Homo sapiens USP53 (Ubiquitin carboxyl-terminal hydrolase 53)

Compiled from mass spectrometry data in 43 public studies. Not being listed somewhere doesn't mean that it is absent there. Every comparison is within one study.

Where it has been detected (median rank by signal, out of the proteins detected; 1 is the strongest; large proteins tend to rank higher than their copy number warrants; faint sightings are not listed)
• fibroblasts (Homo sapiens with Murine respirovirus)	rank 1500 of 7300 (1 study)
• mesenchymal stem cells	rank 1500 of 6300 (1 study)
• mesangial cells	rank 1900 of 6800 (1 study)
• fibroblasts	rank 2000 of 7000 (2 studies, 1600 to 2500)
• coronary artery smooth muscle cells	rank 1700 of 4000 (1 study)
• hCMEC/D3 cells	rank 1800 of 3200 (1 study)
• HFFF2 cells	rank 2600 of 6700 (1 study)
• valve interstitial cells	rank 2800 of 7600 (1 study)
• HFFF-TERT fibroblasts (Homo sapiens with Vaccinia virus)	rank 3200 of 6900 (2 studies, 2500 to 3900)
• HFFF-TERT fibroblasts	rank 3200 of 6900 (2 studies, 2800 to 3600)
• T47D cells	rank 3000 of 5600 (1 study)
• BT40 cells	rank 2700 of 4600 (1 study)
• OECM-1 cells	rank 3300 of 6700 (1 study)
• K029A cells	rank 3300 of 6600 (1 study)
• HFFF-TERT fibroblasts (Homo sapiens with human cytomegalovirus)	rank 3500 of 5800 (1 study)
• SK-BR-3 cells	rank 3400 of 5600 (1 study)
• MDA-MB-231-LM2 cells	rank 3400 of 5600 (1 study)
• SUM159PT cells	rank 3700 of 6400 (2 studies, 2800 to 4600)
• MCF10A cells	rank 3600 of 5600 (1 study)
• BT-474 cells	rank 3600 of 5600 (1 study)
• fibroblasts (Homo sapiens with Human betaherpesvirus 5)	rank 4100 of 6900 (1 study)
• cholangiocytes	rank 4500 of 7500 (1 study)
• HFFF-TERT fibroblasts (Homo sapiens with Human betaherpesvirus 5)	rank 4200 of 6200 (1 study)
• colon organoids	rank 4500 of 6800 (1 study)
• Huh7 cells	rank 5700 of 11000 (1 study)
• MDA-MB-231 cells	rank 5000 of 7600 (2 studies, 3700 to 6200)
• A375 cells	rank 5600 of 9000 (1 study)
• articular chondrocytes	rank 5000 of 7200 (1 study)
• MD55A3 cells	rank 5200 of 7700 (1 study)
• SH-SY5Y cells	rank 5500 of 8400 (1 study)
• SK-MEL-28 cells	rank 6200 of 11000 (1 study)
• Merkel cell carcinoma xenograft tumor (Homo sapiens with Mus musculus)	rank 6800 of 11000 (1 study)

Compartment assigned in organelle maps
• cytosol (UniProt gives cell junction and tight junction)	NCI-H2009 cells, SGBS preadipocytes
• centrosome (UniProt gives cell junction and tight junction)	HEK293 cells

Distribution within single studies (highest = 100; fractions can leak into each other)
• BT-549 cells 100, HCC1954 cells 75, SK-BR-3 cells 65, LCC2 cells 55, down to MCF7 cells 44
• BT-20 cells 100, SUM149PT cells 64, HCC1419 cells 59, T47D cells 51, down to MDA-MB-157 cells 28
• MN-60 cells 100, NALL-1 cells 88, MHH-CALL-4 cells 67, RPMI-8402 cells 53, down to COG-LL-394h cells 6

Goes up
• human acute myeloid leukaemia cells; TGS1 knockdown vs control shRNA: quantified only in TGS1 knockdown (n=3)
• human HFFF-TERT fibroblasts; MG132 (from 2 h after infection) vs no MG132, in vaccinia virus infection at 12 h: 1.4-fold (n=3)
• NP-40-insoluble fraction of human IMR90 lung fibroblasts; replicative senescent vs proliferative, both ATP-supplemented: 1.6-fold (n=4)
• proliferative early-passage human IMR90 lung fibroblasts; serum starvation (0.01% FBS, 1 day) vs complete medium: 4.4-fold (n=3)
• human IMR90 lung fibroblasts; replicative senescent vs proliferative cells: 1.6-fold (n=4)
• human IMR90 lung fibroblasts; replicative senescence vs proliferative cells: 1.6-fold (n=4)
• human IMR90 lung fibroblasts; replicative senescence vs proliferative: 1.6-fold (n=4)
• human iPSC-derived endothelial cells vs human induced pluripotent stem cells; iPSC-derived endothelial cells (day 21) vs undifferentiated iPSCs: quantified only in iEC (n=3)
• human PC3 cells; compound T (48 h) vs DMSO: 1.7-fold (n=3)

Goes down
• human A375 melanoma cells; riboflavin-deficient vs 1 µM riboflavin medium, 96 h: 1.7-fold (n=5)
• cultured human cells; FBL knockdown vs scrambled control, 96 h: 1.4-fold (n=3)
• human HFF-1 foreskin fibroblasts; HCMV infection (72 h) vs mock, in wild-type cells: quantified only in WT mock 72h (n=4)
• human HFFF-TERT telomerase-immortalised foreskin fibroblasts; MVA infection (18 h) vs mock-infected: 1.5-fold (n=2)
• human HFFF-TERT telomerase-immortalised foreskin fibroblasts; MVA infection with cytosine arabinoside (18 h) vs mock-infected: 1.8-fold (n=2)
• human induced pluripotent stem cells 201B7 vs human dermal fibroblasts HDF1388 in culture; iPSC 201B7 vs parental dermal fibroblasts: quantified only in Fibroblasts (n=3)
• human K029A melanoma cells; chronic BRAF-inhibitor resistant vs parental, both DMSO-treated: 2.5-fold (n=3)
• human K029A melanoma cells; pitavastatin plus GGPP vs pitavastatin alone, in BRAF-inhibitor resistant cells: 1.3-fold (n=3)
• early-stage non-small cell lung cancer tumours; large cell neuroendocrine carcinoma vs adenocarcinoma: 1.3-fold (n=10)
• human PSN1 pancreatic cancer cells; JNJ-64619178 plus indisulam (96 h) vs DMSO: 1.7-fold (n=8)
• human SH-SY5Y neuroblastoma cells; differentiation for 10 days vs undifferentiated, wild type: 2.1-fold (n=3)
• PMA-differentiated human THP-1 macrophages; MVA infection (12 h) vs mock-infected (12 h): 1.9-fold (n=2)
• PMA-differentiated human THP-1 macrophages; MVA infection with cytosine arabinoside (12 h) vs mock-infected (12 h): 1.7-fold (n=2)

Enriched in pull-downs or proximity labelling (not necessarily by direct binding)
• streptavidin pull-downs of biotinylated proteins from human U87-MG cells expressing doxycycline-induced MX2 constructs with TurboID; MX2-TurboID fusion vs TurboID released from MX2 (T2A control), both infected with HSV-1: 4.7-fold (n=4)

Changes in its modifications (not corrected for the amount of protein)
• S492 phosphorylation (Q70EK8): human A549 cells; HBSS starvation (1 h) vs fed DMEM: 2.8-fold lower (n=6)